## Caenorhabditis elegans Proteasome subunit beta type (pbs-2)

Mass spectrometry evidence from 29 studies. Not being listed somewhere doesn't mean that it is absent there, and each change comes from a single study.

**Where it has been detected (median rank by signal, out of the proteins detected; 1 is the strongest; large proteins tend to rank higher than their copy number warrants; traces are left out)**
- whole body — rank 380 of 4700 (7 studies, 300 to 640)
- embryo — rank 280 of 1900 (1 study)
- whole animal — rank 490 of 4700 (4 studies, 310 to 590)
- young adult — rank 580 of 4900 (3 studies, 420 to 940)
- whole organism — rank 570 of 4100 (6 studies, 320 to 1500)
- gonad — rank 450 of 2500 (1 study)
- dauer larva — rank 600 of 3100 (1 study)
- germline — rank 350 of 720 (1 study)
- larva — rank 850 of 3300 (1 study)
- adult worm — rank 760 of 2100 (1 study)
- intestine — rank 790 of 2100 (1 study)
- whole worm — rank 690 of 1400 (1 study)
- L4 larva — rank 770 of 1700 (1 study)

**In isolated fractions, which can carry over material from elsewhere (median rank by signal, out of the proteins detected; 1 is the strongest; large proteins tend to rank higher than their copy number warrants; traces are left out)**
- whole-animal lysate, insoluble fraction — rank 420 of 2700 (1 study)
- whole animal, insoluble fraction — rank 610 of 3900 (1 study)
- whole-animal lysate, soluble fraction — rank 660 of 4000 (1 study)

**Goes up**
- vhl-1(ok161) mutant vs wild type [young adult Caenorhabditis elegans worms]: 1.6-fold (n=3)

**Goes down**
- day 15 vs day 1 of adulthood, wild type [whole adult C. elegans worms]: 1.5-fold (n=4)

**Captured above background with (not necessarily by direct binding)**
- anti-Lys48-linked polyubiquitin IP vs anti-FLAG control IP [immunoprecipitates from wild-type Caenorhabditis elegans at day 5 of adulthood]: quantified only in K48 polyUb IP (n=3)

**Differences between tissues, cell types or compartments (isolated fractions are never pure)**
- gonad vs intestine, single-worm tissue [Caenorhabditis elegans]: 2.2-fold higher (n=6)
- gonad vs intestine, tissue pooled from five worms [Caenorhabditis elegans]: 2.6-fold higher (n=4)
- gonad vs intestine [Caenorhabditis elegans]: 1.9-fold higher (n=3)